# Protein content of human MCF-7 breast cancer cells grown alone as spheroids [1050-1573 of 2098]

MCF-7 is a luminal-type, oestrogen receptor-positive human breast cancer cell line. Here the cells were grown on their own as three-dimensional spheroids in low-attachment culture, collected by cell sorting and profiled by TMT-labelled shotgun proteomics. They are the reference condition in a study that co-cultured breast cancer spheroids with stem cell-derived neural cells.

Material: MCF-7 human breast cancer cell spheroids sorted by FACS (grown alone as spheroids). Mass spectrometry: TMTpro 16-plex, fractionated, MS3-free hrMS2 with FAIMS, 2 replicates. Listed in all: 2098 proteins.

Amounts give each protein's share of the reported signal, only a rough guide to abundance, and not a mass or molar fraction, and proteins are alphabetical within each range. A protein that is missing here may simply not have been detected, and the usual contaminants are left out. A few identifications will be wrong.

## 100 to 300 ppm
- Mth938 domain-containing protein (AAMDC)
- 3-ketoacyl-CoA thiolase, mitochondrial (ACAA2)
- Acetyl-CoA carboxylase 1 (ACACA)
- Golgi resident protein GCP60 (ACBD3)
- Acetyl-coenzyme A synthetase, cytoplasmic (ACSS2)
- Acylphosphatase-1 (ACYP1)
- Protein AHNAK2 (AHNAK2)
- AH receptor-interacting protein (AIP)
- AP-2 complex subunit alpha-2 (AP2A2)
- AP-2 complex subunit sigma (AP2S1)
- Apoptosis inhibitor 5 (API5)
- Arfaptin-1 (ARFIP1)
- Rho GDP-dissociation inhibitor 2 (ARHGDIB)
- Rho guanine nucleotide exchange factor 1 (ARHGEF1)
- Actin-related protein 2/3 complex subunit 3 (ARPC3)
- Copper transport protein ATOX1 (ATOX1)
- Sodium/potassium-transporting ATPase subunit alpha-3 (ATP1A3)
- BAG family molecular chaperone regulator 3 (BAG3)
- Mitotic checkpoint protein BUB3 (BUB3)
- Bystin (BYSL)
- eIF5-mimic protein 1 (BZW2)
- Calcyphosin (CAPS)
- Copper chaperone for superoxide dismutase (CCS)
- CD2-associated protein (CD2AP)
- CD2 antigen cytoplasmic tail-binding protein 2 (CD2BP2)
- Cyclin-dependent kinase 1 (CDK1)
- CCR4-NOT transcription complex subunit 1 (CNOT1)
- Copine-1 (CPNE1)
- Oxygen-dependent coproporphyrinogen-III oxidase, mitochondrial (CPOX)
- Cleavage and polyadenylation specificity factor subunit 1 (CPSF1)
- Casein kinase II subunit alpha 3 (CSNK2A3)
- Beta-catenin-like protein 1 (CTNNBL1)
- Cullin-2 (CUL2)
- Cullin-3 (CUL3)
- Protein CutA (CUTA)
- Drebrin (DBN1)
- L-xylulose reductase (DCXR)
- Putative hydrolase DDAH2 (DDAH2)
- Probable ATP-dependent RNA helicase DDX23 (DDX23)
- ATP-dependent RNA helicase DDX39A (DDX39A)
- Protein DEK (DEK)
- DNA fragmentation factor subunit alpha (DFFA)
- Disks large homolog 1 (DLG1)
- Dual specificity protein phosphatase 3 (DUSP3)
- Cytoplasmic dynein 1 light intermediate chain 1 (DYNC1LI1)
- EH domain-containing protein 1 (EHD1)
- Translation initiation factor eIF2B subunit alpha (EIF2B1)
- Eukaryotic translation initiation factor 3 subunit K (EIF3K)
- Eukaryotic translation initiation factor 4 gamma 2 (EIF4G2)
- Elongin-C (ELOC)
- Endoplasmic reticulum aminopeptidase 1 (ERAP1)
- Exocyst complex component 8 (EXOC8)
- Exosome complex component CSL4 (EXOSC1)
- Constitutive coactivator of PPAR-gamma-like protein 1 (FAM120A)
- Protein FAM50A (FAM50A)
- pre-rRNA 2'-O-ribose RNA methyltransferase FTSJ3 (FTSJ3)
- Golgi to ER traffic protein 4 homolog (GET4)
- Glucosamine-6-phosphate deaminase 1 (GNPDA1)
- Golgin subfamily A member 2 (GOLGA2)
- Golgi phosphoprotein 3 (GOLPH3)
- Glycerol-3-phosphate dehydrogenase, mitochondrial (GPD2)
- Glutathione peroxidase 1 (GPX1)
- Growth factor receptor-bound protein 2 (GRB2)
- Progranulin (GRN)
- Histone H2A.Z (H2AZ1)
- Histone deacetylase 2 (HDAC2)
- Hydroxysteroid dehydrogenase-like protein 2 (HSDL2)
- Intercellular adhesion molecule 1 (ICAM1)
- Inosine-5'-monophosphate dehydrogenase 1 (IMPDH1)
- Integrin alpha-3 (ITGA3)
- Importin subunit alpha-5 (KPNA1)
- Importin subunit alpha-3 (KPNA4)
- Alpha-2-macroglobulin receptor-associated protein (LRPAP1)
- U6 snRNA-associated Sm-like protein LSm2 (LSM2)
- U6 snRNA-associated Sm-like protein LSm3 (LSM3)
- Lanosterol synthase (LSS)
- Mesencephalic astrocyte-derived neurotrophic factor (MANF)
- Dual specificity mitogen-activated protein kinase kinase 2 (MAP2K2)
- Methionine adenosyltransferase 2 subunit beta (MAT2B)
- DNA replication licensing factor MCM7 (MCM7)
- Melanophilin (MLPH)
- Corrinoid adenosyltransferase MMAB (MMAB)
- MMS19 nucleotide excision repair protein homolog (MMS19)
- MOB kinase activator 1B (MOB1B)
- Large ribosomal subunit protein bL12m (MRPL12)
- Metastasis-associated protein MTA2 (MTA2)
- Diphosphomevalonate decarboxylase (MVD)
- N-alpha-acetyltransferase 15, NatA auxiliary subunit (NAA15)
- NADH dehydrogenase [ubiquinone] flavoprotein 3, mitochondrial (NDUFV3)
- NFU1 iron-sulfur cluster scaffold homolog, mitochondrial (NFU1)
- BOS complex subunit NOMO2 (NOMO2)
- Nuclear receptor-binding protein (NRBP1)
- Cytosolic Fe-S cluster assembly factor NUBP1 (NUBP1)
- ADP-ribose pyrophosphatase, mitochondrial (NUDT9)
- Nuclear pore complex protein Nup98-Nup96 (NUP98)
- Poly [ADP-ribose] polymerase 1 (PARP1)
- Protein mono-ADP-ribosyltransferase PARP4 (PARP4)
- Protein PAXX (PAXX)
- PDZ domain-containing protein 11 (PDZD11)
- Peflin (PEF1)
- Prefoldin subunit 5 (PFDN5)
- Phosphopentomutase (PGM2)
- Phosphatidylinositol transfer protein beta isoform (PITPNB)
- Mitochondrial-processing peptidase subunit beta (PMPCB)
- Phosphopantothenate--cysteine ligase (PPCS)
- Peptidyl-prolyl cis-trans isomerase D (PPID)
- Protein phosphatase methylesterase 1 (PPME1)
- Serine/threonine-protein phosphatase PP1-beta catalytic subunit (PPP1CB)
- Prolyl endopeptidase (PREP)
- U4/U6 small nuclear ribonucleoprotein Prp4 (PRPF4)
- Tyrosine-protein phosphatase non-receptor type 23 (PTPN23)
- Queuosine 5'-phosphate N-glycosylase/hydrolase (QNG1)
- Ras-related protein Rab-1B (RAB1B)
- Ras-related protein Rab-21 (RAB21)
- UV excision repair protein RAD23 homolog A (RAD23A)
- Ras-related protein Rap-1A (RAP1A)
- Splicing factor 45 (RBM17)
- RNA-binding protein 3 (RBM3)
- Large ribosomal subunit protein eL20 (RPL18A)
- Large ribosomal subunit protein eL21 (RPL21)
- Large ribosomal subunit protein eL43 (RPL37A)
- Large ribosomal subunit protein uL2 (RPL8)
- Small ribosomal subunit protein uS11 (RPS14)
- Ribosomal protein S6 kinase alpha-1 (RPS6KA1)
- Ribosome-binding protein 1 (RRBP1)
- Deoxynucleoside triphosphate triphosphohydrolase SAMHD1 (SAMHD1)
- SAP domain-containing ribonucleoprotein (SARNP)
- Saccharopine dehydrogenase-like oxidoreductase (SCCPDH)
- N-terminal kinase-like protein (SCYL1)
- SEC23-interacting protein (SEC23IP)
- Septin-11 (SEPTIN11)
- Splicing factor 1 (SF1)
- SH3 domain-binding glutamic acid-rich-like protein 3 (SH3BGRL3)
- SWI/SNF-related matrix-associated actin-dependent regulator of chromatin subfamily E member 1 (SMARCE1)
- Structural maintenance of chromosomes protein 1A (SMC1A)
- Structural maintenance of chromosomes protein 3 (SMC3)
- Sorting nexin-3 (SNX3)
- Kunitz-type protease inhibitor 2 (SPINT2)
- Serine/arginine-rich splicing factor 5 (SRSF5)
- Serine/threonine-protein kinase 38 (STK38)
- Stomatin-like protein 2, mitochondrial (STOML2)
- Syntaxin-binding protein 3 (STXBP3)
- Sulfotransferase 2B1 (SULT2B1)
- Translational activator of cytochrome c oxidase 1 (TACO1)
- Tax1-binding protein 3 (TAX1BP3)
- tRNA (guanine(6)-N(2))-methyltransferase THUMP3 (THUMPD3)
- Mitochondrial import inner membrane translocase subunit TIM44 (TIMM44)
- Metalloproteinase inhibitor 1 (TIMP1)
- Lamina-associated polypeptide 2, isoform alpha (TMPO)
- Tetratricopeptide repeat protein 1 (TTC1)
- Thioredoxin, mitochondrial (TXN2)
- Ubiquitin-associated protein 2-like (UBAP2L)
- E3 ubiquitin-protein ligase UBR4 (UBR4)
- Ubiquitin carboxyl-terminal hydrolase isozyme L3 (UCHL3)
- Protein unc-45 homolog A (UNC45A)
- General vesicular transport factor p115 (USO1)
- Ubiquitin carboxyl-terminal hydrolase 15 (USP15)
- WASH complex subunit 4 (WASHC4)
- Xaa-Pro aminopeptidase 1 (XPNPEP1)
- Zinc finger CCCH domain-containing protein 18 (ZC3H18)
- Protein ZNRD2 (ZNRD2)

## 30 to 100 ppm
- Angio-associated migratory cell protein (AAMP)
- ATP-binding cassette sub-family E member 1 (ABCE1)
- sn-1-specific diacylglycerol lipase ABHD11 (ABHD11)
- Active breakpoint cluster region-related protein (ABR)
- Short-chain specific acyl-CoA dehydrogenase, mitochondrial (ACADS)
- Short/branched chain specific acyl-CoA dehydrogenase, mitochondrial (ACADSB)
- Acetyl-CoA acetyltransferase, mitochondrial (ACAT1)
- Lysophosphatidic acid phosphatase type 6 (ACP6)
- Long-chain-fatty-acid--CoA ligase 1 (ACSL1)
- Fatty acid CoA ligase Acsl3 (ACSL3)
- Actin, cytoplasmic 1 (ACTB)
- Actin-like protein 6A (ACTL6A)
- Double-stranded RNA-specific adenosine deaminase (ADAR)
- Adhesion G protein-coupled receptor E5 (ADGRE5)
- Acireductone dioxygenase (ADI1)
- ADP-ribosylhydrolase ARH3 (ADPRS)
- Apoptosis-inducing factor 1, mitochondrial (AIFM1)
- Adenylate kinase 4, mitochondrial (AK4)
- A-kinase anchor protein 8-like (AKAP8L)
- RAC-alpha serine/threonine-protein kinase (AKT1)
- Aldehyde dehydrogenase family 16 member A1 (ALDH16A1)
- Aldehyde dehydrogenase, mitochondrial (ALDH2)
- THO complex subunit 4 (ALYREF)
- Annexin A11 (ANXA11)
- Amyloid beta precursor like protein 2 (APLP2)
- ADP-ribosylation factor GTPase-activating protein 1 (ARFGAP1)
- Rho GTPase-activating protein 12 (ARHGAP12)
- AT-rich interactive domain-containing protein 1A (ARID1A)
- Sodium/potassium-transporting ATPase subunit beta-1 (ATP1B1)
- Sodium/potassium-transporting ATPase subunit beta-3 (ATP1B3)
- V-type proton ATPase subunit B, brain isoform (ATP6V1B2)
- Ataxin-10 (ATXN10)
- Basal cell adhesion molecule (BCAM)
- Pre-mRNA-splicing factor SPF27 (BCAS2)
- BH3-interacting domain death agonist (BID)
- 3'(2'),5'-bisphosphate nucleotidase 1 (BPNT1)
- BRO1 domain-containing protein BROX (BROX)
- Basigin (BSG)
- Protein BUD31 homolog (BUD31)
- Calcium-binding protein 39 (CAB39)
- Caldesmon (CALD1)
- Calcium/calmodulin-dependent protein kinase type II subunit delta (CAMK2D)
- Adenylyl cyclase-associated protein 2 (CAP2)
- Caspase-6 (CASP6)
- Caspase-7 (CASP7)
- Cell division cycle and apoptosis regulator protein 1 (CCAR1)
- Leukocyte surface antigen CD47 (CD47)
- Cadherin-1 (CDH1)
- Cyclin-dependent kinase 2 (CDK2)
- Cyclin-dependent kinase 9 (CDK9)
- Cingulin (CGN)
- Calcium homeostasis endoplasmic reticulum protein (CHERP)
- Charged multivesicular body protein 5 (CHMP5)
- Anamorsin (CIAPIN1)
- CAP-Gly domain-containing linker protein 1 (CLIP1)
- Clusterin (CLU)
- Clustered mitochondria protein homolog (CLUH)
- Protein canopy homolog 2 (CNPY2)
- Conserved oligomeric Golgi complex subunit 6 (COG6)
- COP9 signalosome complex subunit 4 (COPS4)
- COP9 signalosome complex subunit 5 (COPS5)
- Cytochrome c oxidase subunit 7A2, mitochondrial (COX7A2)
- Cleavage and polyadenylation specificity factor subunit 2 (CPSF2)
- Cleavage and polyadenylation specificity factor subunit 3 (CPSF3)
- Cleavage and polyadenylation specificity factor subunit 7 (CPSF7)
- Beta/gamma crystallin domain-containing protein 1 (CRYBG1)
- Casein kinase I isoform alpha (CSNK1A1)
- Catenin alpha-2 (CTNNA2)
- CTP synthase 1 (CTPS1)
- Pro-cathepsin H (CTSH)
- Cytoplasmic FMR1-interacting protein 1 (CYFIP1)
- DCN1-like protein 1 (DCUN1D1)
- Nucleolar RNA helicase 2 (DDX21)
- ATP-dependent RNA helicase DDX42 (DDX42)
- Diablo IAP-binding mitochondrial protein (DIABLO)
- DnaJ homolog subfamily A member 2 (DNAJA2)
- DnaJ homolog subfamily A member 3, mitochondrial (DNAJA3)
- DnaJ homolog subfamily C member 13 (DNAJC13)
- DnaJ homolog subfamily C member 8 (DNAJC8)
- Deoxyribonuclease-2-alpha (DNASE2)
- Deoxyhypusine hydroxylase (DOHH)
- Dipeptidyl peptidase 2 (DPP7)
- Deoxyuridine 5'-triphosphate nucleotidohydrolase, mitochondrial (DUT)
- Dynein light chain roadblock-type 1 (DYNLRB1)
- Probable rRNA-processing protein EBP2 (EBNA1BP2)
- Enoyl-CoA delta isomerase 2 (ECI2)
- Enhancer of mRNA-decapping protein 4 (EDC4)
- EF-hand domain-containing protein D2 (EFHD2)
- Eukaryotic translation initiation factor 1A, X-chromosomal (EIF1AX)
- Interferon-induced, double-stranded RNA-activated protein kinase (EIF2AK2)
- Translation initiation factor eIF2B subunit beta (EIF2B2)
- Eukaryotic translation initiation factor 3 subunit G (EIF3G)
- Eukaryotic translation initiation factor 3 subunit H (EIF3H)
- Enolase-phosphatase E1 (ENOPH1)
- Epsin-2 (EPN2)
- Epidermal growth factor receptor substrate 15 (EPS15)
- Extended synaptotagmin-1 (ESYT1)
- Electron transfer flavoprotein-ubiquinone oxidoreductase, mitochondrial (ETFDH)
- Exosome complex component RRP45 (EXOSC9)
- Junctional adhesion molecule A (F11R)
- Fatty acid-binding protein 5 (FABP5)
- Protein NOXP20 (FAM114A1)
- Protein FAM83H (FAM83H)
- Phenylalanine--tRNA ligase beta subunit (FARSB)
- Ubiquitin-like FUBI-ribosomal protein eS30 fusion protein (FAU)
- Protein flightless-1 homolog (FLII)
- FLYWCH family member 2 (FLYWCH2)
- Flavin-containing monooxygenase 1 (FMO1)
- Fibronectin (FN1)
- Protein farnesyltransferase/geranylgeranyltransferase type-1 subunit alpha (FNTA)
- Ferritin heavy chain (FTH1)
- Alpha-ketoglutarate-dependent dioxygenase FTO (FTO)
- Plasma alpha-L-fucosidase (FUCA2)
- Large ribosomal subunit protein mL64 (GADD45GIP1)
- N-acetylgalactosaminyltransferase 7 (GALNT7)
- Grancalcin (GCA)
- Elongation factor G, mitochondrial (GFM1)
- GDP-L-fucose synthase (GFUS)
- PDZ domain-containing protein GIPC1 (GIPC1)
- Glutaredoxin-related protein 5, mitochondrial (GLRX5)
- Mannose-1-phosphate guanylyltransferase catalytic subunit beta (GMPPB)
- Guanine nucleotide-binding protein subunit alpha-13 (GNA13)
- Guanine nucleotide-binding protein G(I)/G(S)/G(T) subunit beta-1 (GNB1)
- COP9 signalosome complex subunit 1 (GPS1)
- GrpE protein homolog 1, mitochondrial (GRPEL1)
- General transcription factor IIF subunit 1 (GTF2F1)
- Glycogenin-1 (GYG1)
- Histone H1.5 (H1-5)
- Histone H3.1 (H3C1)
- Hydroxyacylglutathione hydrolase, mitochondrial (HAGH)
- Histone acetyltransferase type B catalytic subunit (HAT1)
- Heme-binding protein 1 (HEBP1)
- Porphobilinogen deaminase (HMBS)
- Heterochromatin protein 1-binding protein 3 (HP1BP3)
- Heat shock factor-binding protein 1 (HSBP1)
- Estradiol 17-beta-dehydrogenase 11 (HSD17B11)
- 17S U2 SnRNP complex component HTATSF1 (HTATSF1)
- Isopentenyl-diphosphate Delta-isomerase 1 (IDI1)
- Alpha-L-iduronidase (IDUA)
- Cation-independent mannose-6-phosphate receptor (IGF2R)
- Integrator complex subunit 3 (INTS3)
- Probable E3 ubiquitin-protein ligase IRF2BPL (IRF2BPL)
- Insulin receptor substrate 1 (IRS1)
- Ubiquitin-like protein ISG15 (ISG15)
- Integrin alpha-2 (ITGA2)
- Isovaleryl-CoA dehydrogenase, mitochondrial (IVD)
- Kinesin light chain 2 (KLC2)
- Ragulator complex protein LAMTOR1 (LAMTOR1)
- Ragulator complex protein LAMTOR2 (LAMTOR2)
- Ragulator complex protein LAMTOR5 (LAMTOR5)
- Ribosomal biogenesis protein LAS1L (LAS1L)
- Low-density lipoprotein receptor (LDLR)
- Legumain (LGMN)
- LIM domain and actin-binding protein 1 (LIMA1)
- Lysosomal acid lipase/cholesteryl ester hydrolase (LIPA)
- Leucyl-cystinyl aminopeptidase (LNPEP)
- Lipoma-preferred partner (LPP)
- Leucine-rich repeat-containing protein 47 (LRRC47)
- U6 snRNA-associated Sm-like protein LSm4 (LSM4)
- Acyl-protein thioesterase 1 (LYPLA1)
- Protein LZIC (LZIC)
- Beta-mannosidase (MANBA)
- Microtubule-associated protein 4 (MAP4)
- Mitogen-activated protein kinase 9 (MAPK9)
- Myristoylated alanine-rich C-kinase substrate (MARCKS)
- MARCKS-related protein (MARCKSL1)
- Mitochondrial antiviral-signaling protein (MAVS)
- Multiple coagulation factor deficiency protein 2 (MCFD2)
- Magnesium-dependent phosphatase 1 (MDP1)
- Male-enhanced antigen 1 (MEA1)
- Protein MEMO1 (MEMO1)
- Protein MIX23 (MIX23)
- Methylmalonyl-CoA mutase, mitochondrial (MMUT)
- Double-strand break repair protein MRE11 (MRE11)
- Methylthioribose-1-phosphate isomerase (MRI1)
- Large ribosomal subunit protein bL19m (MRPL19)
- Large ribosomal subunit protein mL49 (MRPL49)
- Small ribosomal subunit protein mS22 (MRPS22)
- Small ribosomal subunit protein mS23 (MRPS23)
- mRNA turnover protein 4 homolog (MRTO4)
- Metallothionein-1G (MT1G)
- Metastasis-associated protein MTA1 (MTA1)
- Mucin-1 (MUC1)
- Mucin-7 (MUC7)
- c-Myc-binding protein (MYCBP)
- Unconventional myosin-Ib (MYO1B)
- N-alpha-acetyltransferase 50 (NAA50)
- Nicotinate phosphoribosyltransferase (NAPRT)
- Nuclear receptor coactivator 5 (NCOA5)
- Protein NDRG3 (NDRG3)
- NADH dehydrogenase [ubiquinone] 1 alpha subcomplex subunit 10, mitochondrial (NDUFA10)
- NADH dehydrogenase [ubiquinone] 1 alpha subcomplex subunit 8 (NDUFA8)
- NADH dehydrogenase [ubiquinone] flavoprotein 1, mitochondrial (NDUFV1)
- Negative elongation factor B (NELFB)
- Nestin (NES)
- Sialidase-1 (NEU1)
- H/ACA ribonucleoprotein complex subunit 2 (NHP2)
- 60S ribosome subunit biogenesis protein NIP7 homolog (NIP7)
- Protein NipSnap homolog 1 (NIPSNAP1)
- Omega-amidase NIT2 (NIT2)
- Neurolysin, mitochondrial (NLN)
- Nucleoside diphosphate kinase A (NME1)
- NPC intracellular cholesterol transporter 2 (NPC2)
- Nuclear protein localization protein 4 homolog (NPLOC4)
- Nuclear pore complex protein Nup107 (NUP107)
- Nuclear pore complex protein Nup205 (NUP205)
- Nuclear pore glycoprotein p62 (NUP62)
- Nuclear pore complex protein Nup85 (NUP85)
- Protein O-GlcNAcase (OGA)
- Dynamin-like GTPase OPA1, mitochondrial (OPA1)
- Oxysterol-binding protein 1 (OSBP)
- Prolyl 4-hydroxylase subunit alpha-1 (P4HA1)
- Proteasomal ATPase-associated factor 1 (PAAF1)
- Palladin (PALLD)
- Protocadherin alpha-3 (PCDHA3)
- PEST proteolytic signal-containing nuclear protein (PCNP)
- Calmodulin regulator protein PCP4 (PCP4)
- Prenylcysteine oxidase 1 (PCYOX1)
- Programmed cell death protein 10 (PDCD10)
- Phosducin-like protein 3 (PDCL3)
- Pyridoxal-dependent decarboxylase domain-containing protein 1 (PDXDC1)
- ATP-dependent 6-phosphofructokinase, muscle type (PFKM)
- Prohibitin-2 (PHB2)
- Phosphatidylinositol-binding clathrin assembly protein (PICALM)
- Peptidyl-prolyl cis-trans isomerase NIMA-interacting 1 (PIN1)
- 5'-3' exonuclease PLD3 (PLD3)
- Pyridoxal phosphate homeostasis protein (PLPBP)
- Plastin-1 (PLS1)
- Mitochondrial-processing peptidase subunit alpha (PMPCA)
- Phosphomevalonate kinase (PMVK)
- Pinin (PNN)
- GDP-fucose protein O-fucosyltransferase 1 (POFUT1)
- DNA-directed RNA polymerases I and III subunit RPAC1 (POLR1C)
- POTE ankyrin domain family member J (POTEJ)
- Peptidyl-prolyl cis-trans isomerase E (PPIE)
- Peptidyl-prolyl cis-trans isomerase H (PPIH)
- Peptidyl-prolyl cis-trans isomerase-like 1 (PPIL1)
- Protein phosphatase 1 regulatory subunit 12A (PPP1R12A)
- Protein phosphatase 1 regulatory subunit 14B (PPP1R14B)
- Neurabin-1 (PPP1R9A)
- Serine/threonine-protein phosphatase 2A 55 kDa regulatory subunit B alpha isoform (PPP2R2A)
- Serine/threonine-protein phosphatase 2A 56 kDa regulatory subunit delta isoform (PPP2R5D)
- Serine/threonine-protein phosphatase 2B catalytic subunit beta isoform (PPP3CB)
- Serine/threonine-protein phosphatase 5 (PPP5C)
- Palmitoyl-protein thioesterase 1 (PPT1)
- U4/U6 small nuclear ribonucleoprotein Prp31 (PRPF31)
- Pre-mRNA-processing factor 40 homolog A (PRPF40A)
- Protein PRRC1 (PRRC1)
- Proteasome subunit beta type-3 (PSMB3)
- PSME3-interacting protein (PSME3IP1)
- Prostaglandin reductase 1 (PTGR1)
- Focal adhesion kinase 1 (PTK2)
- Prothymosin alpha (PTMA)
- Pseudouridine-5'-phosphatase (PUDP)
- Transcriptional activator protein Pur-alpha (PURA)
- Paxillin (PXN)
- Pyrroline-5-carboxylate reductase 1, mitochondrial (PYCR1)
- Pyrroline-5-carboxylate reductase 3 (PYCR3)
- Rab3 GTPase-activating protein catalytic subunit (RAB3GAP1)
- Prenylated Rab acceptor protein 1 (RABAC1)
- Rab GTPase-binding effector protein 2 (RABEP2)
- Geranylgeranyl transferase type-2 subunit beta (RABGGTB)
- Ras-related C3 botulinum toxin substrate 1 (RAC1)
- Ran-specific GTPase-activating protein (RANBP1)
- Ran-binding protein 9 (RANBP9)
- Rap1 GTPase-GDP dissociation stimulator 1 (RAP1GDS1)
- Ras-related protein Rap-2a (RAP2A)
- Retinoblastoma-binding protein 5 (RBBP5)
- RNA-binding protein 10 (RBM10)
- RNA-binding protein 47 (RBM47)
- Regulator of chromosome condensation (RCC1)
- RELA protein (RELA)
- GTP-binding protein Rheb (RHEB)
- Rho-related GTP-binding protein RhoB (RHOB)
- 2-iminobutanoate/2-iminopropanoate deaminase (RIDA)
- Receptor-interacting serine/threonine-protein kinase 1 (RIPK1)
- RNA-binding protein with serine-rich domain 1 (RNPS1)
- Replication protein A 32 kDa subunit (RPA2)
- Large ribosomal subunit protein uL16 (RPL10)
- Large ribosomal subunit protein eL13 (RPL13)
- Large ribosomal subunit protein eL14 (RPL14)
- Large ribosomal subunit protein eL19 (RPL19)
- Large ribosomal subunit protein uL14 (RPL23)
- Large ribosomal subunit protein eL34 (RPL34)
- Large ribosomal subunit protein uL29 (RPL35)
- Ribosomal protein uL30-like (RPL7L1)
- Regulation of nuclear pre-mRNA domain-containing protein 1B (RPRD1B)
- Small ribosomal subunit protein uS10 (RPS20)
- Small ribosomal subunit protein eS24 (RPS24)
- Ribosomal protein S6 kinase beta-1 (RPS6KB1)
- Ras-related GTP-binding protein B (RRAGB)
- Remodeling and spacing factor 1 (RSF1)
- RUN and FYVE domain-containing protein 1 (RUFY1)
- Retinoic acid receptor RXR-beta (RXRB)
- Serine--tRNA ligase, mitochondrial (SARS2)
- U4/U6.U5 tri-snRNP-associated protein 1 (SART1)
- Short coiled-coil protein (SCOC)
- Syntenin-1 (SDCBP)
- Succinate dehydrogenase [ubiquinone] iron-sulfur subunit, mitochondrial (SDHB)
- Vesicle-trafficking protein SEC22b (SEC22B)
- Protein transport protein Sec23A (SEC23A)
- Protein transport protein Sec24D (SEC24D)
- Leukocyte elastase inhibitor (SERPINB1)
- Serpin B9 (SERPINB9)
- Splicing factor 3B subunit 4 (SF3B4)
- Neutral amino acid transporter B(0) (SLC1A5)
- SRA stem-loop-interacting RNA-binding protein, mitochondrial (SLIRP)
- Small acidic protein (SMAP)
- Structural maintenance of chromosomes protein 2 (SMC2)
- Structural maintenance of chromosomes protein 4 (SMC4)
- U2 small nuclear ribonucleoprotein A' (SNRPA1)
- Sorting nexin-1 (SNX1)
- Protein SON (SON)
- Sorbitol dehydrogenase (SORD)
- Spectrin beta chain, non-erythrocytic 2 (SPTBN2)
- Sulfide:quinone oxidoreductase, mitochondrial (SQOR)
- Serine/arginine repetitive matrix protein 1 (SRRM1)
- Serine/arginine-rich splicing factor 11 (SRSF11)
- Serine/threonine-protein kinase 24 (STK24)
- Succinate--CoA ligase [ADP-forming] subunit beta, mitochondrial (SUCLA2)
- Protein SGT1 homolog (SUGT1)
- Inactive C-alpha-formylglycine-generating enzyme 2 (SUMF2)
- Switch-associated protein 70 (SWAP70)
- Transcription initiation factor TFIID subunit 7 (TAF7)
- Tubulin-specific chaperone D (TBCD)
- Transcription elongation factor A protein-like 4 (TCEAL4)
- THO complex subunit 3 (THOC3)
- Mitochondrial import inner membrane translocase subunit Tim10 B (TIMM10B)
- Mitochondrial import inner membrane translocase subunit Tim8 A (TIMM8A)
- TIP41-like protein (TIPRL)
- Transmembrane 9 superfamily member 3 (TM9SF3)
- Transmembrane emp24 domain-containing protein 10 (TMED10)
- Thymosin beta-10 (TMSB10)
- 182 kDa tankyrase-1-binding protein (TNKS1BP1)
- Transportin-2 (TNPO2)
- Transportin-3 (TNPO3)
- Mitochondrial import receptor subunit TOM34 (TOMM34)
- DNA topoisomerase 2-beta (TOP2B)
- TP53-binding protein 1 (TP53BP1)
- Tripeptidyl-peptidase 2 (TPP2)
- Trafficking protein particle complex subunit 6B (TRAPPC6B)
- Telomerase RNA component interacting RNase (TRIR)
- Elongation factor Ts, mitochondrial (TSFM)
- Splicing factor U2AF 35 kDa subunit (U2AF1)
- U2 snRNP-associated SURP motif-containing protein (U2SURP)
- Uveal autoantigen with coiled-coil domains and ankyrin repeats (UACA)
- UDP-N-acetylhexosamine pyrophosphorylase (UAP1)
- UDP-N-acetylhexosamine pyrophosphorylase-like protein 1 (UAP1L1)
- Ubiquitin-conjugating enzyme E2 E3 (UBE2E3)
- Ubiquitin carboxyl-terminal hydrolase isozyme L5 (UCHL5)
- Ubiquitin carboxyl-terminal hydrolase 47 (USP47)
- Ubiquitin carboxyl-terminal hydrolase 8 (USP8)
- Vacuolar protein sorting-associated protein 11 homolog (VPS11)
- Vacuolar protein sorting-associated protein 45 (VPS45)
- WASH complex subunit 2A (WASHC2A)
- WD repeat-containing protein 26 (WDR26)
- WD repeat-containing protein 43 (WDR43)
- Methylosome protein WDR77 (WDR77)
- Zinc finger CCCH domain-containing protein 14 (ZC3H14)
- Zinc finger CCCH domain-containing protein 15 (ZC3H15)
- Zinc finger CCCH domain-containing protein 4 (ZC3H4)
- Zinc finger RNA-binding protein (ZFR)
- Zinc finger matrin-type protein 2 (ZMAT2)